== Cavia porcellus ATP-dependent RNA helicase (LOC100715543) ==

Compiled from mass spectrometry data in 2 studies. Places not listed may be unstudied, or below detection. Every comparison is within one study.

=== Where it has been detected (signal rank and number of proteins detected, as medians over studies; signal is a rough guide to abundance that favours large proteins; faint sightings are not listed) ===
- retina | rank 900 of 6600 (1 study)
- cochlea | rank 540 of 1300 (1 study)
- sclera | rank 1900 of 6100 (1 study)
- choroid | rank 2200 of 6700 (1 study)